# TRF2 chromatin immunoprecipitation–mass spectrometry in mouse liver

Crosslinked chromatin prepared from mouse liver was immunoprecipitated with an antibody against TRF2 and compared with a non-specific rabbit IgG pull-down. TRF2 is part of shelterin, the complex that binds and protects telomere repeats. The experiment applies chromatin immunoprecipitation–mass spectrometry to a solid tissue rather than to cultured cells.

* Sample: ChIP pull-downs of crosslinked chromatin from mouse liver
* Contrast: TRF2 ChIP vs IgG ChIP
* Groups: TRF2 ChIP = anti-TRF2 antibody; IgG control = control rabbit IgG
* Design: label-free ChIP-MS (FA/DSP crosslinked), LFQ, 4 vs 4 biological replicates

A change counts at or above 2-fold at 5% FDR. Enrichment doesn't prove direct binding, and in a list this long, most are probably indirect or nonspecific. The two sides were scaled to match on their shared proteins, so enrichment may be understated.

Of 814 proteins tested, 243 were enriched.

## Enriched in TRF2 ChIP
* Terf2, Telomeric repeat-binding factor 2 [670×, q=6e-09]
* Son, Protein SON [630×, q=4e-07]
* Dnm2, Dynamin-2 [170×, q=5e-06]
* Dysf, Dysferlin [130×, q=5e-09]
* Prpf40a, Pre-mRNA-processing factor 40 homolog A [120×, q=4e-05]
* Supt6h, Transcription elongation factor SPT6 [99×, q=1e-06]
* Rbm25, RNA-binding protein 25 [55×, q=2e-07]
* Luc7l2, Putative RNA-binding protein Luc7-like 2 [53×, q=8e-07]
* Iqgap2, Ras GTPase-activating-like protein IQGAP2 [49×, q=4e-07]
* Dido1, Death-inducer obliterator 1 [47×, q=5e-05]
* Itprid2, Protein ITPRID2 [38×, q=1e-07]
* Paxbp1, PAX3- and PAX7-binding protein 1 [38×, q=1e-07]
* Supt5h, Transcription elongation factor SPT5 [33×, q=4e-06]
* Itpr1, Inositol 1,4,5-trisphosphate-gated calcium channel ITPR1 [31×, q=2e-05]
* Polr2b, DNA-directed RNA polymerase II subunit RPB2 [30×, q=1e-05]
* Tpr, Nucleoprotein TPR [27×, q=1e-06]
* Pacsin3, Protein kinase C and casein kinase II substrate protein 3 [26×, q=2e-06]
* U2af2, Splicing factor U2AF 65 kDa subunit [26×, q=0.0003]
* Rbm39, RNA-binding protein 39 [26×, q=8e-07]
* Ddx46, Probable ATP-dependent RNA helicase DDX46 [26×, q=5e-05]
* Golga5, Golgin subfamily A member 5 [25×, q=2e-06]
* Cobll1, Cordon-bleu protein-like 1 [21×, q=5e-05]
* Rnps1, RNA-binding protein with serine-rich domain 1 [19×, q=8e-07]
* Pnn, Pinin [18×, q=5e-07]
* Prp4k, Serine/threonine-protein kinase PRP4 homolog [18×, q=1e-05]
* Luc7l3, Luc7-like protein 3 [18×, q=2e-07]
* Sf1, Splicing factor 1 [18×, q=9e-06]
* Acin1, Apoptotic chromatin condensation inducer in the nucleus [18×, q=9e-07]
* Nat10, RNA cytidine acetyltransferase [17×, q=9e-06]
* Trim28, Transcription intermediary factor 1-beta [16×, q=4e-05]
* Sf3b1, Splicing factor 3B subunit 1 [16×, q=8e-05]
* Sympk, Symplekin [16×, q=9e-05]
* Snrnp70, U1 small nuclear ribonucleoprotein 70 kDa [15×, q=1e-06]
* Slc22a26, Solute carrier family 22 (organic cation transporter), member 26 [15×, q=6e-05]
* Alyref/Alyref2, THO complex subunit 4 [13×, q=7e-05]
* Cpsf6, Cleavage and polyadenylation specificity factor subunit 6 [13×, q=6e-06]
* Zc3h14, Zinc finger CCCH domain-containing protein 14 [13×, q=7e-05]
* Rbm8a, RNA-binding protein 8A [13×, q=6e-07]
* Slc26a1, Sulfate anion transporter 1 [12×, q=3e-06]
* Skt, Sickle tail protein [12×, q=3e-05]
* Rpl23a, Large ribosomal subunit protein uL23 [12×, q=0.0002]
* Nup107, Nuclear pore complex protein Nup107 [12×, q=0.0003]
* Sart1, U4/U6.U5 tri-snRNP-associated protein 1 [11×, q=0.0001]
* Rbbp6, E3 ubiquitin-protein ligase RBBP6 [11×, q=6e-05]
* Arglu1, Arginine and glutamate-rich protein 1 [11×, q=3e-05]
* Ppig, Peptidyl-prolyl cis-trans isomerase G [10×, q=6e-06]
* Baiap2, BAR/IMD domain-containing adapter protein 2 [10×, q=2e-05]
* Tfip11, Tuftelin-interacting protein 11 [10×, q=6e-06]
* Setd2, Histone-lysine N-methyltransferase SETD2 [9.9×, q=0.0003]
* Cpsf4, Cleavage and polyadenylation specificity factor subunit 4 [9.8×, q=0.0004]
* Ranbp2, E3 SUMO-protein ligase RanBP2 [9.8×, q=8e-07]
* Ftl1, Ferritin light chain 1 [9.5×, q=0.0003]
* Snrpd1, Small nuclear ribonucleoprotein Sm D1 [9.5×, q=3e-05]
* U2af1, Splicing factor U2AF 35 kDa subunit [9.3×, q=2e-06]
* Itpr2, Inositol 1,4,5-trisphosphate-gated calcium channel ITPR2 [9×, q=3e-06]
* Srrt, Serrate RNA effector molecule homolog [9×, q=3e-06]
* Magoh/Magohb, Protein mago nashi homolog [8.7×, q=8e-07]
* Dhx15, ATP-dependent RNA helicase DHX15 [8.5×, q=3e-06]
* Srsf4, Serine/arginine-rich splicing factor 4 [8.4×, q=2e-05]
* Snrpd2, Small nuclear ribonucleoprotein Sm D2 [8.4×, q=0.0003]
* Eif4a3, Eukaryotic initiation factor 4A-III [8×, q=3e-08]
* Usp39, Ubiquitin carboxyl-terminal hydrolase 39 [7.7×, q=2e-05]
* Nudt21, Cleavage and polyadenylation specificity factor subunit 5 [7.5×, q=3e-06]
* Pex5, Peroxisomal targeting signal 1 receptor [7.5×, q=9e-05]
* Thoc2, THO complex subunit 2 [7.2×, q=8e-06]
* Q91Z58, Uncharacterized protein C6orf132 homolog [6.8×, q=0.0005]
* Mtrex, Exosome RNA helicase MTR4 [6.6×, q=0.0004]
* Rpl14, Large ribosomal subunit protein eL14 [6.6×, q=0.0008]
* Rbm27, RNA-binding protein 27 [6.5×, q=6e-05]
* Rpl23, Large ribosomal subunit protein uL14 [6.4×, q=0.0005]
* Prpf38b, Pre-mRNA-splicing factor 38B [6.4×, q=0.0001]
* Ppp1ca, Serine/threonine-protein phosphatase PP1-alpha catalytic subunit [6.4×, q=2e-06]
* Ppil2, RING-type E3 ubiquitin-protein ligase PPIL2 [6.3×, q=0.009]
* Rpl27a, Large ribosomal subunit protein uL15 [6.3×, q=0.0006]
* Myo1c, Unconventional myosin-Ic [6×, q=0.0001]
* Bclaf1, Bcl-2-associated transcription factor 1 [6×, q=3e-06]
* Rbm15, RNA-binding protein 15 [6×, q=7e-05]
* Poldip3, Polymerase delta-interacting protein 3 [6×, q=4e-06]
* Fip1l1, Pre-mRNA 3'-end-processing factor FIP1 [5.8×, q=2e-05]
* Srsf5, Serine/arginine-rich splicing factor 5 [5.5×, q=2e-06]
* Sult1a1, Sulfotransferase 1A1 [5.3×, q=0.0002]
* Snrpd3, Small nuclear ribonucleoprotein Sm D3 [5.1×, q=0.01]
* Srsf6, Serine/arginine-rich splicing factor 6 [5×, q=4e-07]
* Tjp2, Tight junction protein 2 [4.9×, q=2e-06]
* Sltm, SAFB-like transcription modulator [4.9×, q=0.0001]
* Pcbp1, Poly(rC)-binding protein 1 [4.9×, q=8e-07]
* Fth1, Ferritin heavy chain [4.9×, q=0.0003]
* Cpsf7, Cleavage and polyadenylation specificity factor subunit 7 [4.7×, q=5e-05]
* Srsf2, Serine/arginine-rich splicing factor 2 [4.7×, q=1e-05]
* Top1, DNA topoisomerase 1 [4.6×, q=4e-05]
* Sqor, Sulfide:quinone oxidoreductase, mitochondrial [4.6×, q=2e-05]
* Srsf1, Serine/arginine-rich splicing factor 1 [4.5×, q=1e-06]
* Csnk1d/Csnk1e, Casein kinase I isoform delta [4.5×, q=7e-05]
* Ddx23, Probable ATP-dependent RNA helicase DDX23 [4.5×, q=1e-05]
* Snrpe, Small nuclear ribonucleoprotein E [4.2×, q=0.0003]
* Thrap3, Thyroid hormone receptor-associated protein 3 [4.2×, q=4e-06]
* Prpf38a, Pre-mRNA-splicing factor 38A [4.2×, q=0.0003]
* Tdo2, Tryptophan 2,3-dioxygenase [4.1×, q=0.006]
* Snrpf, Small nuclear ribonucleoprotein F [4.1×, q=0.005]
* Chd4, Chromodomain-helicase-DNA-binding protein 4 [4.1×, q=0.0002]
* Ncor1, Nuclear receptor corepressor 1 [4×, q=0.002]
* Baz1b, Tyrosine-protein kinase BAZ1B [4×, q=2e-05]
* Cherp, Calcium homeostasis endoplasmic reticulum protein [3.9×, q=0.0009]
* Xab2, Pre-mRNA-splicing factor SYF1 [3.9×, q=5e-05]
* Srsf10, Serine/arginine-rich splicing factor 10 [3.8×, q=2e-06]
* Srsf7, Serine/arginine-rich splicing factor 7 [3.8×, q=1e-06]
* Ssb, Lupus La protein homolog [3.7×, q=0.0001]
* Srrm2, Serine/arginine repetitive matrix protein 2 [3.7×, q=5e-07]
* Hnf4a, Hepatocyte nuclear factor 4-alpha [3.7×, q=0.0002]
* Svil, Supervillin [3.7×, q=5e-05]
* Rpl4, Large ribosomal subunit protein uL4 [3.7×, q=6e-06]
* Rps4x, Small ribosomal subunit protein eS4 [3.6×, q=5e-05]
* Ywhaz, 14-3-3 protein zeta/delta [3.6×, q=7e-05]
* Rap1a, Ras-related protein Rap-1A [3.6×, q=0.007]
* Afdn, Afadin [3.6×, q=0.009]
* Mecp2, Methyl-CpG-binding protein 2 [3.5×, q=0.006]
* Sf3b2, Splicing factor 3B subunit 2 [3.4×, q=9e-05]
* Maob, Amine oxidase [flavin-containing] B [3.4×, q=9e-06]
* Kpnb1, Importin subunit beta-1 [3.4×, q=0.002]
* Tra2b, Transformer-2 protein homolog beta [3.3×, q=8e-07]
* Prpf6, Pre-mRNA-processing factor 6 [3.3×, q=9e-06]
* Rai14, Ankycorbin [3.3×, q=7e-05]
* Acads, Short-chain specific acyl-CoA dehydrogenase, mitochondrial [3.3×, q=4e-05]
* Srrm1, Serine/arginine repetitive matrix protein 1 [3.3×, q=3e-06]
* Ccar1, Cell division cycle and apoptosis regulator protein 1 [3.2×, q=0.002]
* Utrn, Utrophin [3.2×, q=0.003]
* Rpl7a, Large ribosomal subunit protein eL8 [3.1×, q=0.002]
* Pdhb, Pyruvate dehydrogenase E1 component subunit beta, mitochondrial [3.1×, q=0.0008]
* Pard3, Partitioning defective 3 homolog [3.1×, q=0.0004]
* Dlg1, Disks large homolog 1 [3.1×, q=0.0004]
* U2surp, U2 snRNP-associated SURP motif-containing protein [2.9×, q=0.0004]
* Epb41l5, Band 4.1-like protein 5 [2.9×, q=0.001]
* Dkc1, H/ACA ribonucleoprotein complex subunit DKC1 [2.9×, q=0.0007]
* Ik, Protein Red [2.8×, q=0.0002]
* Sf3a1, Splicing factor 3A subunit 1 [2.8×, q=0.0004]
* Rpl7, Large ribosomal subunit protein uL30 [2.8×, q=3e-05]
* Znf638, Zinc finger protein 638 [2.8×, q=0.001]
* Rbm17, Splicing factor 45 [2.8×, q=0.0008]
* Clmn, Calmin [2.8×, q=0.0001]
* Stoml2, Stomatin-like protein 2, mitochondrial [2.7×, q=7e-05]
* Pkp4, Plakophilin-4 [2.7×, q=0.001]
* Flii, Protein flightless-1 homolog [2.7×, q=0.0004]
* Ddx39b, Spliceosome RNA helicase Ddx39b [2.5×, q=0.0004]
* Usp7, Ubiquitin carboxyl-terminal hydrolase 7 [2.5×, q=0.004]
* Sptbn2, Spectrin beta chain [2.5×, q=0.0001]
* Glyr1, Cytokine-like nuclear factor N-PAC [2.5×, q=5e-05]
* Numa1, Nuclear mitotic apparatus protein 1 [2.5×, q=0.002]
* Slc38a3, Sodium-coupled neutral amino acid transporter 3 [2.5×, q=0.0008]
* Rap2c/Rap2a, Ras-related protein Rap-2c [2.4×, q=0.004]
* Smc3, Structural maintenance of chromosomes protein 3 [2.4×, q=0.001]
* Rab5c, Ras-related protein Rab-5C [2.4×, q=0.002]
* Myo1d, Unconventional myosin-Id [2.4×, q=0.004]
* Ruvbl1, RuvB-like 1 [2.4×, q=0.0002]
* Safb, Scaffold attachment factor B1 [2.4×, q=0.001]
* Rpl10/Rpl10l, Large ribosomal subunit protein uL16 [2.4×, q=0.0005]
* Canx, Calnexin [2.3×, q=0.02]
* Prpf8, Pre-mRNA-processing-splicing factor 8 [2.3×, q=0.0001]
* Magix, PDZ domain-containing protein MAGIX [2.3×, q=0.0008]
* Mat1a, S-adenosylmethionine synthase isoform type-1 [2.3×, q=0.001]
* Lsr, Lipolysis-stimulated lipoprotein receptor [2.3×, q=0.0003]
* Steap4, Metalloreductase STEAP4 [2.3×, q=0.008]
* Snrnp200, U5 small nuclear ribonucleoprotein 200 kDa helicase [2.3×, q=3e-05]
* Smu1, WD40 repeat-containing protein SMU1 [2.1×, q=8e-05]
* Kdm1a, Lysine-specific histone demethylase 1A [2.1×, q=0.002]
* Tns2, Tensin-2 [2.1×, q=0.0007]
* Polr2h, DNA-directed RNA polymerases I, II, and III subunit RPABC3 [2.1×, q=2e-05]
* Ylpm1, YLP motif-containing protein 1 [2×, q=0.01]
* Hp1bp3, Heterochromatin protein 1-binding protein 3 [2×, q=0.007]
* Zdhhc5, Palmitoyltransferase ZDHHC5 [2×, q=0.006]

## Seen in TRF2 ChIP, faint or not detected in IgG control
* Tmem160, Transmembrane protein 160 [4/4 replicates]
* Terf2ip, Telomeric repeat-binding factor 2-interacting protein 1 [4/4 replicates]
* Tex2, Testis-expressed protein 2 [4/4 replicates]
* Dynll2/Dynll1, Dynein light chain 2, cytoplasmic [4/4 replicates]
* Sap18, Histone deacetylase complex subunit SAP18 [4/4 replicates]
* Terf1, Telomeric repeat-binding factor 1 [4/4 replicates]
* Acd, Adrenocortical dysplasia protein [4/4 replicates]
* Tra2a, Transformer-2 protein homolog alpha [4/4 replicates]
* Ablim1, Actin-binding LIM protein 1 [4/4 replicates]
* Rfx1, MHC class II regulatory factor RFX1 [4/4 replicates]
* Rpl18, Large ribosomal subunit protein eL18 [4/4 replicates]
* Rps13, Small ribosomal subunit protein uS15 [4/4 replicates]
* Tinf2, TERF1-interacting nuclear factor 2 [4/4 replicates]
* Pdcd6, Programmed cell death protein 6 [4/4 replicates]
* Polr2e, DNA-directed RNA polymerases I, II, and III subunit RPABC1 [4/4 replicates]
* Snrpg, Small nuclear ribonucleoprotein G [4/4 replicates]
* Snrpa1, U2 small nuclear ribonucleoprotein A' [4/4 replicates]
* Rpl38, Large ribosomal subunit protein eL38 [4/4 replicates]
* Nme2, Nucleoside diphosphate kinase B [4/4 replicates]
* Paf1, RNA polymerase II-associated factor 1 homolog [4/4 replicates]
* Rpl10a, Large ribosomal subunit protein uL1 [4/4 replicates]
* Dvl1, Segment polarity protein dishevelled homolog DVL-1 [4/4 replicates]
* Ccnk, Cyclin-K [4/4 replicates]
* Ctc1, CST complex subunit CTC1 [4/4 replicates]
* Cfap20, Cilia- and flagella-associated protein 20 [4/4 replicates]
* Ncbp2, Nuclear cap-binding protein subunit 2 [4/4 replicates]
* Topors, E3 ubiquitin-protein ligase Topors [4/4 replicates]
* Rpl13a, Large ribosomal subunit protein uL13 [4/4 replicates]
* Tox4, TOX high mobility group box family member 4 [4/4 replicates]
* Slc6a13, Sodium- and chloride-dependent GABA transporter 2 [4/4 replicates]
* Pex14, Peroxisomal membrane protein PEX14 [4/4 replicates]
* Rps23, Small ribosomal subunit protein uS12 [4/4 replicates]
* Pot1b, Protection of telomeres protein 1 [4/4 replicates]
* Leo1, RNA polymerase-associated protein LEO1 [4/4 replicates]
* Stn1, CST complex subunit STN1 [4/4 replicates]
* Rpl24, Large ribosomal subunit protein eL24 [4/4 replicates]
* Bcorl1, BCL-6 corepressor-like protein 1 [4/4 replicates]
* Iws1, Protein IWS1 homolog [4/4 replicates]
* Dvl3, Segment polarity protein dishevelled homolog DVL-3 [4/4 replicates]
* Atp5po, ATP synthase peripheral stalk subunit OSCP, mitochondrial [4/4 replicates]
* Phf5a, PHD finger-like domain-containing protein 5A [4/4 replicates]
* Snrpc, U1 small nuclear ribonucleoprotein C [4/4 replicates]
* Plxnd1, Plexin-D1 [4/4 replicates]
* Zc3h18, Zinc finger CCCH domain-containing protein 18 [4/4 replicates]
* Csnk2b, Casein kinase II subunit beta [4/4 replicates]
* Gpatch8, G patch domain-containing protein 8 [4/4 replicates]
* Luc7l, Putative RNA-binding protein Luc7-like 1 [4/4 replicates]
* Srebf1, Sterol regulatory element-binding protein 1 [4/4 replicates]
* Jcad, Junctional cadherin 5-associated protein [4/4 replicates]
* Ngdn, Neuroguidin [4/4 replicates]
* Api5, Apoptosis inhibitor 5 [4/4 replicates]
* Polr2i, DNA-directed RNA polymerase II subunit RPB9 [4/4 replicates]
* Ddx42, ATP-dependent RNA helicase DDX42 [4/4 replicates]
* Hira, Protein HIRA [4/4 replicates]
* C1qbp, Complement component 1 Q subcomponent-binding protein, mitochondrial [4/4 replicates]
* Pdzk1, Na(+)/H(+) exchange regulatory cofactor NHE-RF3 [4/4 replicates]
* Calm3/Calm2/Calm1, Calmodulin-3 [4/4 replicates]
* Hspb1, Heat shock protein beta-1 [4/4 replicates]
* Srek1, Splicing regulatory glutamine/lysine-rich protein 1 [4/4 replicates]
* Rbm22, Pre-mRNA-splicing factor RBM22 [4/4 replicates]
* Rtn4, Reticulon-4 [4/4 replicates]
* Rsrc1, Serine/Arginine-related protein 53 [4/4 replicates]
* Megf8, Multiple epidermal growth factor-like domains protein 8 [4/4 replicates]
* Rsrc2, Arginine/serine-rich coiled-coil protein 2 [4/4 replicates]
* Snx33, Sorting nexin-33 [4/4 replicates]
* Ppp1cb, Serine/threonine-protein phosphatase PP1-beta catalytic subunit [4/4 replicates]
* Ccnt1, Cyclin-T1 [4/4 replicates]
* Preb, Guanine nucleotide-exchange factor SEC12 [4/4 replicates]
* Gprc5c, G-protein coupled receptor family C group 5 member C [4/4 replicates]
* Ddx41, Probable ATP-dependent RNA helicase DDX41 [4/4 replicates]
* Cdk12, Cyclin-dependent kinase 12 [4/4 replicates]
* Mfap1b/Mfap1a, Microfibrillar-associated protein 1B [4/4 replicates]
* Ddx50, ATP-dependent RNA helicase DDX50 [4/4 replicates]
* Ythdc1, YTH domain-containing protein 1 [4/4 replicates]

The shelterin subunits Terf2, Terf1, Tinf2, Terf2ip, Acd and Pot1b were all enriched. Many splicing and transcription-elongation factors (Son, Prpf40a, Supt5h, Supt6h, Polr2b) were also enriched, consistent with co-purification of transcribed chromatin.